**Protein content of a control CRISPRi strain of Pseudomonas putida KT2440 engineered for isoprenol production [1-206 of 1442]**

Pseudomonas putida KT2440 is a soil bacterium widely used as a host for metabolic engineering. These cultures carry the CRISPR interference (CRISPRi) system, in which a catalytically inactive Cas9 guided by RNAs blocks transcription of chosen genes, together with a heterologous pathway for isoprenol, a precursor of an aviation fuel blendstock. This control strain lacks the targeting guide arrays used in the engineered strains. Whole cell pellets were digested and measured by label-free data-independent acquisition.

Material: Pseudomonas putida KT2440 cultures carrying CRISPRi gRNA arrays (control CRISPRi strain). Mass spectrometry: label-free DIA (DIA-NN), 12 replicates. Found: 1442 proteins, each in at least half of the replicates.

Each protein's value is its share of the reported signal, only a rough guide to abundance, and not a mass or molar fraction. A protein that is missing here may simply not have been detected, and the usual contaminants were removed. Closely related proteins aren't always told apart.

rank	gene	name	share (%)
1	tufB	Elongation factor Tu-B	5.9
2	groEL	Chaperonin GroEL	2.9
3	fusA	Elongation factor G 1	2
4	dnaK	Chaperone protein DnaK	2
5	rplL	Large ribosomal subunit protein bL12	1.5
6	rpsA	30S ribosomal protein S1	1.4
7	sucC	Succinate--CoA ligase [ADP-forming] subunit beta	1.2
8	ilvC	Ketol-acid reductoisomerase (NADP(+))	1.2
9	rplA	Large ribosomal subunit protein uL1	1
10	rpoB	DNA-directed RNA polymerase subunit beta	0.97
11	tsf	Elongation factor Ts	0.95
12	atpD	ATP synthase subunit beta	0.95
13	rpoC	DNA-directed RNA polymerase subunit beta'	0.93
14	atpA	ATP synthase subunit alpha	0.89
15	oprF	Outer membrane porin F	0.87
16	rplC	Large ribosomal subunit protein uL3	0.78
17	aldB-II	Aldehyde dehydrogenase	0.77
18	aceE	Pyruvate dehydrogenase E1 component	0.73
19	pedE	Quinoprotein alcohol dehydrogenase PedE	0.71
20	pnp	Polyribonucleotide nucleotidyltransferase	0.7
21	hupB	DNA binding regulator, beta subunit B	0.68
22	acnB	Aconitate hydratase B	0.68
23	rplB	Large ribosomal subunit protein uL2	0.67
24	rplE	Large ribosomal subunit protein uL5	0.66
25	rpsG	Small ribosomal subunit protein uS7	0.66
26	htpG	Chaperone protein HtpG	0.64
27	rplJ	Large ribosomal subunit protein uL10	0.6
28	sucD	Succinate--CoA ligase	0.59
29	glnA	Glutamine synthetase	0.57
30	fliC	Flagellin	0.56
31	lpdG	Dihydrolipoyl dehydrogenase	0.56
32	sucA	oxoglutarate dehydrogenase (succinyl-transferring)	0.55
33	idh	Isocitrate dehydrogenase	0.54
34	tig	Trigger factor	0.54
35	rplD	Large ribosomal subunit protein uL4	0.5
36	rplY	Large ribosomal subunit protein bL25	0.49
37	rpsD	Small ribosomal subunit protein uS4	0.48
38	rplP	Large ribosomal subunit protein uL16	0.47
39	sucB	Dihydrolipoyllysine-residue succinyltransferase component of 2-oxoglutarate dehydrogenase complex	0.47
40	groES	Co-chaperonin GroES	0.46
41	capB	Cold shock protein CapB	0.45
42	rpsB	Small ribosomal subunit protein uS2	0.45
43	tsaA	Alkyl hydroperoxide reductase C	0.45
44	maeB	Malic enzyme B	0.45
45	rplF	Large ribosomal subunit protein uL6	0.44
46	rpoA	DNA-directed RNA polymerase subunit alpha	0.43
47	rplS	Large ribosomal subunit protein bL19	0.43
48	rpsJ	Small ribosomal subunit protein uS10	0.42
49	rpsH	Small ribosomal subunit protein uS8	0.42
50	rplO	Large ribosomal subunit protein uL15	0.42
51	acpP	Acyl carrier protein	0.42
52	rplU	Large ribosomal subunit protein bL21	0.41
53	rpsE	Small ribosomal subunit protein uS5	0.41
54	acsA1	Acetyl-coenzyme A synthetase 1	0.4
55	aceF	Acetyltransferase component of pyruvate dehydrogenase complex	0.39
56	rpsC	Small ribosomal subunit protein uS3	0.39
57	infB	Translation initiation factor IF-2	0.38
58	rpsP	Small ribosomal subunit protein bS16	0.37
59	ndk	Nucleoside diphosphate kinase	0.37
60	aceA	Isocitrate lyase	0.37
61	pal	Peptidoglycan-associated lipoprotein	0.37
62	rpsI	Small ribosomal subunit protein uS9	0.36
63	rpsQ	Small ribosomal subunit protein uS17	0.36
64	gapB	Glyceraldehyde-3-phosphate dehydrogenase	0.36
65	gtsA	Mannose/glucose ABC transporter, glucose-binding periplasmic protein	0.35
66	ppa	Inorganic pyrophosphatase	0.35
67	gltB	L-glutamate synthase(NADPH) alpha subunit	0.35
68	purL	Phosphoribosylformylglycinamidine synthase	0.35
69	oprD	Basic-amino-acid specific porin OprD	0.33
70	rplI	Large ribosomal subunit protein bL9	0.33
71	rplK	Large ribosomal subunit protein uL11	0.33
72	yeaG	Protein kinase	0.32
73	argG	Argininosuccinate synthase	0.31
74	clpB	Chaperone protein ClpB	0.31
75	gltA	Citrate synthase	0.3
76	rne	Ribonuclease E	0.3
77	cspA-II	Nucleic acid cold-shock chaperone	0.3
78	PP_3443	Glyceraldehyde-3-phosphate dehydrogenase	0.3
79	sdhA	Succinate dehydrogenase flavoprotein subunit	0.29
80	rpsK	Small ribosomal subunit protein uS11	0.29
81	carB	Carbamoyl phosphate synthase large chain	0.29
82	PP_1366	Transcriptional regulator MvaT, P16 subunit	0.29
83	efp	Elongation factor P	0.29
84	oprI	Major outer membrane lipoprotein	0.28
85	rpsM	Small ribosomal subunit protein uS13	0.28
86	rplR	Large ribosomal subunit protein uL18	0.28
87	ppsA	Phosphoenolpyruvate synthase	0.27
88	eda	2-dehydro-3-deoxy-phosphogluconate aldolase	0.26
89	purA	Adenylosuccinate synthetase	0.26
90	leuA	2-isopropylmalate synthase	0.26
91	typA	Large ribosomal subunit assembly factor BipA	0.25
92	cysNC	Sulfate adenylyltransferase subunit 1	0.25
93	nusA	Transcription termination/antitermination protein NusA	0.24
94	rplM	Large ribosomal subunit protein uL13	0.24
95	rpsU	Small ribosomal subunit protein bS21	0.24
96	rplX	Large ribosomal subunit protein uL24	0.24
97	gapA	Glyceraldehyde-3-phosphate dehydrogenase	0.23
98	glnK	Activator of NRII(GlnL/NtrB) phosphatase	0.23
99	hslU	ATP-dependent protease ATPase subunit HslU	0.23
100	grpE	Protein GrpE	0.22
101	ptxD	Phosphonate dehydrogenase	0.22
102	edd	Phosphogluconate dehydratase	0.22
103	aspS	Aspartate--tRNA(Asp/Asn) ligase	0.22
104	deaD	ATP-dependent RNA helicase DeaD	0.22
105	alaS	Alanine--tRNA ligase	0.21
106	pykA	Pyruvate kinase	0.21
107	leuS	Leucine--tRNA ligase	0.21
108	ilvD	Dihydroxy-acid dehydratase	0.21
109	tktA	Transketolase	0.21
110	rho	Transcription termination factor Rho	0.21
111	secA	Protein translocase subunit SecA	0.2
112	rpsN	Small ribosomal subunit protein uS14	0.2
113	PP_4473	Aspartate kinase	0.2
114	atpF	ATP synthase subunit b	0.2
115	PP_0897	Fumarate hydratase class I	0.2
116	rplN	Large ribosomal subunit protein uL14	0.2
117	rpsF	Small ribosomal subunit protein bS6	0.2
118	hupN	DNA-binding protein HU, form N	0.2
119	pycB	Pyruvate carboxylase subunit B	0.19
120	ileS	Isoleucine--tRNA ligase	0.19
121	glyA2	Serine hydroxymethyltransferase 2	0.19
122	pgl	6-phosphogluconolactonase	0.19
123	rpsL	Small ribosomal subunit protein uS12	0.19
124	etfB	Electron transfer flavoprotein subunit beta	0.19
125	rplT	Large ribosomal subunit protein bL20	0.19
126	fba	Fructose-1,6-bisphosphate aldolase	0.18
127	pycA	Pyruvate carboxylase subunit A	0.18
128	oprH	Outer membrane protein H1	0.18
129	oprB-I	Carbohydrate-selective porin	0.18
130	infC	Translation initiation factor IF-3	0.18
131	rplV	Large ribosomal subunit protein uL22	0.18
132	clpX	ATP-dependent Clp protease ATP-binding subunit ClpX	0.18
133	rpmC	Large ribosomal subunit protein uL29	0.18
134	ibpA	Small heat shock protein IbpA	0.17
135	lysS	Lysine--tRNA ligase	0.17
136	eno	Enolase	0.17
137	ppiB	Peptidyl-prolyl cis-trans isomerase	0.17
138	yhdW	Amino-acid ABC transporter-binding protein YhdW	0.17
139	arcA	Arginine deiminase	0.16
140	PP_2928	Saccharopine dehydrogenase	0.16
141	tyrB	Aminotransferase	0.16
142	glyS	Glycine--tRNA ligase beta subunit	0.16
143	frr	Ribosome-recycling factor	0.16
144	rplW	Large ribosomal subunit protein uL23	0.16
145	cysI	Sulphite reductase hemoprotein, beta subunit	0.15
146	valS	Valine--tRNA ligase	0.15
147	gmd	GDP-mannose 4,6-dehydratase	0.15
148	pyrG	CTP synthase	0.15
149	zwfA	Glucose-6-phosphate 1-dehydrogenase	0.15
150	PP_3089	Type VI secretion system effector, Hcp1 family	0.15
151	leuB	3-isopropylmalate dehydrogenase	0.15
152	trpB	Tryptophan synthase beta chain	0.15
153	serA	D-3-phosphoglycerate dehydrogenase	0.15
154	guaA	GMP synthase [glutamine-hydrolyzing]	0.15
155	nuoG	NADH-quinone oxidoreductase subunit G	0.14
156	gtsD	Mannose/glucose ABC transporter-ATP binding subunit	0.14
157	mreB	Cell shape-determining protein MreB	0.14
158	rpmB	Large ribosomal subunit protein bL28	0.14
159	leuC	3-isopropylmalate dehydratase large subunit	0.14
160	purB	Adenylosuccinate lyase	0.14
161	fabG	3-oxoacyl-[acyl-carrier-protein] reductase	0.13
162	adk	Adenylate kinase	0.13
163	etfA	Electron transfer flavoprotein subunit alpha	0.13
164	nrdA	Ribonucleoside-diphosphate reductase	0.13
165	spuD	Spermidine/putrescine ABC transporter-periplasmic subunit	0.13
166	ilvE	Branched-chain-amino-acid aminotransferase	0.13
167	rpoD	RNA polymerase sigma factor RpoD	0.13
168	purH	Bifunctional purine biosynthesis protein PurH	0.13
169	lon-II	Lon protease	0.13
170	gntT	D-gluconate transporter	0.13
171	recA	Protein RecA	0.13
172	mmsA-II	methylmalonate-semialdehyde dehydrogenase (CoA acylating)	0.12
173	gdhB	NAD-specific glutamate dehydrogenase	0.12
174	kguE	Epimerase	0.12
175	ettA	Energy-dependent translational throttle protein EttA	0.12
176	ilvI	Acetolactate synthase	0.12
177	pepA	Probable cytosol aminopeptidase	0.12
178	pqqC	Pyrroloquinoline-quinone synthase	0.12
179	pgk	Phosphoglycerate kinase	0.12
180	murA	UDP-N-acetylglucosamine 1-carboxyvinyltransferase	0.12
181	argH	Argininosuccinate lyase	0.12
182	fabB	3-oxoacyl-[acyl-carrier-protein] synthase 1	0.11
183	sodB	Superoxide dismutase [Fe]	0.11
184	pheT	Phenylalanine--tRNA ligase beta subunit	0.11
185	gyrA	DNA gyrase subunit A	0.11
186	prs	Ribose-phosphate pyrophosphokinase	0.11
187	proS	Proline--tRNA ligase	0.11
188	atpG	ATP synthase gamma chain	0.11
189	rplQ	Large ribosomal subunit protein bL17	0.11
190	dapB	4-hydroxy-tetrahydrodipicolinate reductase	0.11
191	fklB-I	Peptidyl-prolyl cis-trans isomerase	0.11
192	bfr-II	Bacterioferritin	0.11
193	trxA	Thioredoxin	0.11
194	gltI	Glutamate / aspartate ABC transporter-periplasmic binding protein	0.11
195	nuoC	NADH-quinone oxidoreductase subunit C/D	0.1
196	kguK	2-ketogluconokinase	0.1
197	thrC	Threonine synthase	0.1
198	accC	Biotin carboxylase	0.1
199	sdhB	Succinate dehydrogenase iron-sulfur subunit	0.1
200	oprE	Outer-membrane porin E	0.1
201	prc	Tail-specific protease prc	0.1
202	thrS	Threonine--tRNA ligase	0.099
203	surA	Chaperone SurA	0.098
204	PP_0168	Surface adhesion protein	0.097
205	tpx	Thiol peroxidase	0.097
206	dacA	serine-type D-Ala-D-Ala carboxypeptidase	0.096

The most abundant proteins are the translation and transcription machinery (elongation factors Tu, G and Ts, ribosomal proteins, RNA polymerase), chaperones such as GroEL and DnaK, and TCA-cycle enzymes, as expected for growing bacteria. The PQQ-dependent alcohol dehydrogenase PedE and the aldehyde dehydrogenase AldB-II also rank high; together they can oxidize alcohols such as isoprenol and the resulting aldehydes. Values are each protein's share of the total measured signal, not absolute amounts.